# Plasmodium falciparum IMP-specific 5'-nucleotidase 1 (ISN1) [A0A144A134]

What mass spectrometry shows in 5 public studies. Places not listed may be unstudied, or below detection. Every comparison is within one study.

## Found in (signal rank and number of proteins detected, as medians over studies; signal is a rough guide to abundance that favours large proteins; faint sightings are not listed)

- stage V gametocytes — #240 of 2300 (1 study)
- ookinetes — #380 of 1400 (1 study)
- cultured cells — #1100 of 4100 (1 study)
- gametocytes — #1700 of 3500 (2 studies, 1000 to 2400)

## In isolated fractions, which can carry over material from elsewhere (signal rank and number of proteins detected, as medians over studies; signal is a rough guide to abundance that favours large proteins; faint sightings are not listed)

- gametocytes, 35-45% sucrose fraction — #420 of 1700 (1 study)
- gametocytes, 45-60% sucrose fraction — #460 of 1700 (1 study)
- gametocytes, 25-35% sucrose fraction — #450 of 1600 (1 study)

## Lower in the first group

- Plasmodium falciparum parasites in cultured human red blood cells, whole cell lysate; GID2 knockout vs wild type: 1.8-fold (n=5)